# HMGN2 (Non-histone chromosomal protein HMG-17) in Homo sapiens (entries 1 to 223 of 669)

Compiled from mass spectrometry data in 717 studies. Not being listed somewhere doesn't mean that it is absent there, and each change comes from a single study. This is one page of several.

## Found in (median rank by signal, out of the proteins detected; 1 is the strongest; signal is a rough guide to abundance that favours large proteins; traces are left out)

mammary xenograft tumor (Homo sapiens with Mus musculus) [rank 7 of 8100 (1 study)]
DAOY cells [rank 18 of 7000 (1 study)]
double-positive cells [rank 32 of 5800 (1 study)]
mobilized peripheral blood CD34+ cells [rank 54 of 8300 (1 study)]
RC-K8 cells [rank 53 of 7800 (1 study)]
leukemic stem/progenitor cells [rank 54 of 7800 (1 study)]
neurons [rank 47 of 5800 (1 study)]
neutrophils [rank 34 of 2900 (3 studies, 9 to 470)]
TIG-3 cells [rank 54 of 6700 (1 study)]
PANC-1 and stellate cell co-culture [rank 31 of 2200 (1 study)]
T-REx-293 cells [rank 89 of 8900 (1 study)]
QBI-293 cells [rank 81 of 7000 (1 study)]
SEM cells [rank 88 of 8100 (1 study)]
midbrain organoids [rank 82 of 6300 (1 study)]
A549-ACE2 cells (Homo sapiens with Severe acute respiratory syndrome-related coronavirus) [rank 100 of 5700 (1 study)]
Ishikawa cells [rank 120 of 5400 (2 studies, 73 to 160)]
metastatic pancreatic ductal adenocarcinoma tumor [rank 140 of 7000 (1 study)]
iPSC-derived cardioids [rank 120 of 4600 (1 study)]
pancreatic stellate cells [rank 57 of 1000 (1 study)]
hESC-derived organoids [rank 150 of 7200 (1 study)]
peripheral blood mononuclear cells [rank 150 of 6300 (3 studies, 20 to 790)]
AML blasts [rank 140 of 5000 (1 study)]
pluripotent stem cell-derived neurons [rank 140 of 4100 (1 study)]
A549-ACE2 cells [rank 180 of 5700 (3 studies, 110 to 3500)]
intestine [rank 110 of 2200 (1 study)]
cardiac organoids [rank 150 of 3400 (1 study)]
differentiated neural progenitor cells [rank 200 of 5900 (1 study)]
KCNR cells [rank 250 of 8700 (1 study)]
NBL-S cells [rank 170 of 3900 (1 study)]
iPSC-derived neural cells [rank 260 of 8300 (1 study)]
A549-ACE2 cells (Homo sapiens with Severe acute respiratory syndrome coronavirus 2) [rank 220 of 5700 (3 studies, 82 to 3800)]
gastric cancer cell lines [rank 260 of 7500 (1 study)]
LNCaP AI cells [rank 260 of 6700 (1 study)]
OCI-AML3 cells [rank 210 of 4100 (3 studies, 41 to 630)]
blood neutrophils [rank 210 of 4000 (6 studies, 97 to 1600)]
brain organoids (Homo sapiens with Oropouche virus) [rank 240 of 5200 (1 study)]
SiHa cells (Homo sapiens with Human papillomavirus type 16) [rank 210 of 3900 (1 study)]
pancreatic neuroendocrine neoplasm [rank 290 of 7000 (1 study)]
neural progenitor cells [rank 260 of 5700 (3 studies, 22 to 1200)]
T-ALL cells [rank 250 of 4800 (2 studies, 120 to 390)]
pericytes (Homo sapiens with Severe acute respiratory syndrome coronavirus 2) [rank 300 of 6500 (1 study)]
microglia [rank 320 of 7200 (1 study)]
HLE-B3 cells [rank 260 of 4600 (1 study)]
NLF cells [rank 230 of 3600 (1 study)]
CD4+CCR6+ T cells [rank 280 of 5000 (1 study)]
pelvis bone marrow [rank 290 of 5500 (1 study)]
kidney organoids [rank 250 of 3800 (2 studies, 93 to 410)]
ERα-CALUX cells [rank 290 of 4700 (1 study)]
vertebra bone marrow [rank 310 of 5400 (1 study)]
iPSC-derived neuronal cells [rank 400 of 7600 (1 study)]
ventricular zone [rank 230 of 2600 (1 study)]
U1 cells (Homo sapiens with Human immunodeficiency virus 1) [rank 380 of 6400 (1 study)]
RCC4 cells [rank 380 of 6300 (1 study)]
KM12L4a cells [rank 360 of 5600 (1 study)]
embryoid bodies [rank 420 of 7200 (1 study)]
THP-1 macrophages [rank 330 of 4400 (6 studies, 29 to 3100)]
CD8+ CAR-T cells [rank 400 of 6400 (1 study)]
luminal progenitor cells [rank 390 of 5800 (1 study)]
HSC-6 cells [rank 300 of 3200 (1 study)]
tumor [rank 410 of 6200 (1 study)]
foreskin fibroblasts [rank 440 of 7200 (1 study)]
skin [rank 320 of 3700 (5 studies, 140 to 3400)]
PL-21 cells [rank 400 of 5700 (1 study)]
MAST109 cells [rank 500 of 8700 (1 study)]
JeKo-1 cells [rank 400 of 5500 (1 study)]
BeWo b30 cells [rank 320 of 3400 (1 study)]
MDA-MB-468 cells [rank 420 of 5600 (3 studies, 290 to 1600)]
NALM-6 cells [rank 510 of 8100 (1 study)]
SW620 cells [rank 470 of 6800 (3 studies, 140 to 1500)]
ovarian tumor [rank 490 of 7300 (1 study)]
CD34+ bone marrow cells [rank 360 of 4100 (1 study)]
uterine fluid [rank 280 of 2400 (1 study)]
dental plaque (microbial community with Homo sapiens) [rank 290 of 2500 (1 study)]
Ewing sarcoma cells [rank 500 of 7300 (1 study)]
pericytes (Homo sapiens with Human immunodeficiency virus 1 with Severe acute respiratory syndrome coronavirus 2) [rank 470 of 6500 (1 study)]
esophagus [rank 380 of 4100 (2 studies, 47 to 710)]
U-937 cells [rank 420 of 4900 (7 studies, 49 to 1000)]
C-28/I2 cells [rank 380 of 3800 (1 study)]
skull bone marrow [rank 410 of 4300 (1 study)]
OCI cells [rank 340 of 2900 (1 study)]
SK-MEL-239 cells [rank 440 of 4700 (1 study)]
SK-HEP-1 cells [rank 400 of 3600 (1 study)]
lung microvascular endothelial cells [rank 440 of 4600 (1 study)]
KBM-7 cells [rank 580 of 7500 (1 study)]
SK-MEL-28 cells [rank 370 of 3100 (1 study)]
colorectal cancer organoids [rank 530 of 6200 (3 studies, 410 to 880)]
LGG275 astrocytoma cells [rank 490 of 5300 (1 study)]
THP-1 cells (Homo sapiens with Semliki Forest virus) [rank 490 of 4900 (1 study)]
Merkel cell carcinoma xenograft tumor (Homo sapiens with Mus musculus) [rank 720 of 11000 (1 study)]
bone marrow plasma cells [rank 450 of 3900 (1 study)]
22Rv1 cells [rank 520 of 5000 (6 studies, 69 to 1200)]
iPSC-derived neural stem cells [rank 280 of 1500 (1 study)]
brainstem organoids [rank 410 of 3000 (1 study)]
intermediate monocytes [rank 490 of 4100 (1 study)]
Mast97 cells [rank 720 of 8700 (1 study)]
HSMM-C3 cells [rank 500 of 4100 (1 study)]
head and neck squamous cell carcinoma tumor [rank 750 of 9200 (1 study)]
SH-SY5Y cells [rank 700 of 7500 (12 studies, middle half 230 to 3000)]
HK-2 cells (Homo sapiens with Severe acute respiratory syndrome coronavirus 2) [rank 530 of 4300 (1 study)]
vertebra [rank 610 of 5700 (1 study)]
H226 cells [rank 450 of 3100 (1 study)]
pericytes [rank 650 of 6500 (1 study)]
pancreatic islets [rank 520 of 4100 (2 studies, 57 to 980)]
differentiated SH-SY5Y cells [rank 300 of 1300 (1 study)]
naive T cells [rank 610 of 5400 (1 study)]
SCC-25 cells [rank 470 of 3300 (1 study)]
naive B cells [rank 480 of 3300 (2 studies)]
monocytes [rank 460 of 3000 (3 studies, 130 to 650)]
hematopoietic stem cells [rank 490 of 3500 (1 study)]
valve interstitial cells [rank 730 of 7600 (1 study)]
air-liquid interface bronchial epithelial cultures (Homo sapiens with Rhinovirus C) [rank 370 of 1900 (1 study)]
prostate cancer cells [rank 780 of 8400 (2 studies, 660 to 900)]
H441 cells [rank 750 of 7600 (3 studies, 15 to 1300)]
synovial membrane [rank 740 of 7000 (1 study)]
chorionic villus [rank 230 of 680 (1 study)]
cultured adipocytes [rank 690 of 6000 (1 study)]
HCT-15 cells [rank 660 of 5400 (1 study)]
MO3.13 cells [rank 340 of 1400 (2 studies, 240 to 440)]
CD3+ T cells [rank 500 of 3100 (1 study)]
umbilical vein endothelial cells [rank 400 of 1900 (3 studies, 90 to 1900)]
B cells [rank 600 of 4400 (2 studies, 350 to 860)]
293T cells [rank 800 of 7600 (1 study)]
THP-1 cells [rank 690 of 5500 (12 studies, middle half 540 to 1400)]
lung [rank 700 of 5700 (4 studies, 180 to 970)]
MCF7-TR cells [rank 330 of 1300 (1 study)]
neuroblastoma cells [rank 580 of 3800 (1 study)]
KMS-34 cells [rank 650 of 4700 (1 study)]
proximal tubular epithelial cells [rank 760 of 6400 (1 study)]
BT40 cells [rank 650 of 4600 (1 study)]
Hs 578T cells [rank 730 of 5800 (1 study)]
293T cells (Homo sapiens with Severe acute respiratory syndrome coronavirus 2) [rank 830 of 7600 (1 study)]
T cells [rank 650 of 4600 (4 studies, 44 to 3500)]
HT-1080 cells [rank 810 of 6900 (2 studies, 120 to 1500)]
QH cells [rank 580 of 3500 (1 study)]
Calu-3 cells [rank 840 of 7400 (1 study)]
retina [rank 630 of 4100 (2 studies, 430 to 840)]
breast tumor [rank 690 of 4700 (4 studies, 650 to 2000)]
COR-L24 cells [rank 930 of 8500 (1 study)]
Jurkat cells [rank 810 of 6500 (10 studies, middle half 310 to 1900)]
1BR3-hTERT cells [rank 890 of 7400 (1 study)]
EOL-1 cells [rank 790 of 5900 (1 study)]
low-grade serous ovarian carcinoma cell lines [rank 770 of 5500 (1 study)]
lung tumor [rank 760 of 5300 (2 studies, 92 to 1400)]
skin-derived mast cells [rank 670 of 4100 (1 study)]
WM239A cells [rank 890 of 7200 (1 study)]
thyroid gland [rank 550 of 2700 (2 studies, 270 to 830)]
MCF7 and T47D cells [rank 920 of 7400 (1 study)]
Huh7 cells (Homo sapiens with Severe acute respiratory syndrome coronavirus 2) [rank 820 of 5900 (2 studies, 730 to 910)]
Huh7 cells [rank 930 of 7500 (6 studies, 410 to 3600)]
breast [rank 640 of 3500 (2 studies, 470 to 810)]
HepG2 cells [rank 830 of 5800 (9 studies, middle half 720 to 2000)]
glioblastoma stem cells [rank 590 of 2900 (2 studies, 170 to 1000)]
lymph [rank 180 of 250 (1 study)]
A375 cells [rank 990 of 8000 (5 studies, 100 to 5200)]
prostate tumor xenograft [rank 430 of 1500 (1 study)]
epidermal keratinocytes [rank 650 of 3400 (2 studies, 140 to 1200)]
3D bone model [rank 650 of 3300 (1 study)]
SNU-C5 cells (Homo sapiens with Escherichia coli) [rank 1100 of 9100 (1 study)]
LNCaP-abl cells [rank 490 of 1900 (1 study)]
SW480 and SW620 cells [rank 680 of 3700 (1 study)]
CD34+ hematopoietic stem/progenitor cells [rank 950 of 7000 (1 study)]
subcutaneous adipose tissue [rank 780 of 4800 (2 studies, 420 to 1200)]
proximal colon [rank 450 of 1600 (1 study)]
MDA-MB-231 cells [rank 750 of 4300 (24 studies, middle half 510 to 1300)]
RKO cells [rank 890 of 6100 (6 studies, 310 to 4400)]
Kasumi-1 cells [rank 740 of 4200 (3 studies, 200 to 2000)]
SK-N-SH cells (Homo sapiens with Severe acute respiratory syndrome coronavirus 2) [rank 790 of 4600 (1 study)]
peripheral blood AML blasts [rank 860 of 5500 (1 study)]
SU.86.86 cells [rank 1000 of 7900 (1 study)]
distal colon [rank 460 of 1600 (1 study)]
CHME3 cells [rank 720 of 3800 (1 study)]
Huh7 cells (Homo sapiens with MERS coronavirus) [rank 970 of 6900 (1 study)]
regulatory T cells [rank 660 of 3100 (1 study)]
oral squamous cell carcinoma tissue [rank 490 of 1700 (1 study)]
SK-N-BE(2)-C cells [rank 810 of 4700 (1 study)]
H1299 cells [rank 920 of 5900 (2 studies, 650 to 1200)]
SNU-C5 cells [rank 1100 of 8000 (1 study)]
stem cell-derived cerebral organoids [rank 900 of 5600 (1 study)]
OMM2.5 cells [rank 700 of 3400 (1 study)]
AC16 cells (Homo sapiens with Severe acute respiratory syndrome coronavirus 2) [rank 800 of 4400 (1 study)]
mammary epithelial and breast cancer cell lines [rank 790 of 4300 (1 study)]
KGN cells [rank 820 of 4600 (2 studies, 310 to 1300)]
BEAS-2B cells [rank 610 of 2500 (1 study)]
SW1990 cells [rank 1000 of 7000 (1 study)]
HUVEC-CS cells [rank 940 of 5900 (1 study)]
PLB-985 cells [rank 940 of 5900 (1 study)]
Panc-1 cells [rank 940 of 5900 (5 studies, 31 to 4500)]
N/TERT keratinocytes [rank 850 of 4700 (1 study)]
HEK293T cells [rank 910 of 5400 (22 studies, middle half 560 to 1800)]
diffuse intrinsic pontine glioma cells [rank 640 of 2600 (1 study)]
MM6 cells [rank 960 of 5900 (1 study)]
cortical plate [rank 640 of 2600 (1 study)]
conventional CD4+ T cells [rank 690 of 3000 (1 study)]
bone marrow leukemic blasts [rank 590 of 2200 (1 study)]
HEK293 cells [rank 990 of 6000 (31 studies, middle half 420 to 2100)]
HMEC-1 cells [rank 740 of 3300 (1 study)]
embryonic stem cells [rank 1100 of 7200 (5 studies, 270 to 4100)]
KG-1 cells [rank 1000 of 6000 (1 study)]
PNT1A cells [rank 950 of 5300 (1 study)]
ML-2 cells [rank 1000 of 5800 (1 study)]
bronchoalveolar lavage fluid [rank 590 of 2000 (1 study)]
terminal ileum [rank 520 of 1500 (1 study)]
fibroblasts (Homo sapiens with Human betaherpesvirus 5) [rank 1100 of 6900 (1 study)]
WM-266-4 cells [rank 660 of 2500 (1 study)]
ascending colon [rank 640 of 2300 (1 study)]
CD8+ T cell clones [rank 720 of 2800 (1 study)]
lymphoma cell lines [rank 1300 of 9100 (1 study)]
SeAx cells [rank 800 of 3500 (1 study)]
MD55A3 cells [rank 1200 of 7700 (1 study)]
OE33 cells [rank 820 of 3700 (1 study)]
K562 cells [rank 1100 of 7000 (13 studies, middle half 640 to 2000)]
astrocytes (Homo sapiens with Human immunodeficiency virus 1 with Severe acute respiratory syndrome coronavirus 2) [rank 1000 of 5600 (1 study)]
RPMI 8226 cells [rank 960 of 4900 (1 study)]
ovarian clear cell carcinoma cells [rank 1100 of 6100 (1 study)]
induced regulatory T cells [rank 810 of 3500 (1 study)]
SKM-1 cells [rank 1100 of 6000 (1 study)]
CD8+ T cells [rank 570 of 1700 (2 studies, 490 to 660)]
LPS141 cells [rank 1100 of 6600 (1 study)]
trophectoderm-like cells [rank 1300 of 8600 (1 study)]
N/TERT-1 keratinocytes [rank 1200 of 6900 (1 study)]
A549 cells (Homo sapiens with Influenza A virus) [rank 1100 of 6600 (2 studies, 250 to 2000)]
bone marrow stromal cells [rank 550 of 1600 (1 study)]
MIA PaCa-2 cells [rank 1100 of 6100 (7 studies, 520 to 4100)]